# Effect of ERR1 (ESRRA) knockdown on the proteome of human MIA PaCa-2 pancreatic cancer cells

Estrogen-related receptor alpha (ERR1, gene ESRRA) is an orphan nuclear receptor that, together with PGC-1 coactivators, drives genes for mitochondrial biogenesis and oxidative metabolism. MIA PaCa-2 pancreatic cancer cells were transduced with a lentiviral shRNA against ESRRA or with a scrambled non-targeting shRNA, selected with puromycin, and whole-cell proteomes were compared by label-free SWATH mass spectrometry. The work comes from a study of how PGRMC1 phosphorylation influences mitochondrial function and cell shape in these cells.

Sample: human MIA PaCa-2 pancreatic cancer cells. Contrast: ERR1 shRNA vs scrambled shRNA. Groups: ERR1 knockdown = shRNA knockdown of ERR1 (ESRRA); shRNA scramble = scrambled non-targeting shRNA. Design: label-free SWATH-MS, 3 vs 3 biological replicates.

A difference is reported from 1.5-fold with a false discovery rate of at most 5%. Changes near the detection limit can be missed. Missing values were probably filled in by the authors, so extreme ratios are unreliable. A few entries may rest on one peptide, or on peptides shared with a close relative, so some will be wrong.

Of 1948 proteins tested, 4 were higher and 4 lower in “ERR1 knockdown” than in “shRNA scramble”.

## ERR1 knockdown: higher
Aldo-keto reductase family 1 member C1 (AKR1C1) [Q04828]	1.7-fold, 3/3 agree
Hippocalcin-like protein 1 (HPCAL1) [P37235]	1.7-fold, 3/3 agree
Protein S100-A6 (S100A6) [P06703]	1.7-fold, 3/3 agree
Aldo-keto reductase family 1 member C3 (AKR1C3) [P42330]	1.7-fold, 3/3 agree

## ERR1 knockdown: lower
Keratin, type II cytoskeletal 8 (KRT8) [P05787]	2.2-fold, 3/3 agree
Keratin, type I cytoskeletal 18 (KRT18) [P05783]	2-fold, 3/3 agree
Sideroflexin-1 (SFXN1) [Q9H9B4]	1.9-fold, 3/3 agree
ATP synthase peripheral stalk subunit OSCP, mitochondrial (ATP5PO) [P48047]	1.6-fold, 3/3 agree

The mitochondrial serine transporter sideroflexin-1 and the OSCP subunit of ATP synthase are lower after knockdown, in keeping with ERRalpha's role in supporting mitochondrial protein expression. The epithelial keratins 8 and 18 fall together, while the aldo-keto reductases AKR1C1 and AKR1C3 rise. The changes come from a single shRNA sequence, so off-target effects cannot be excluded.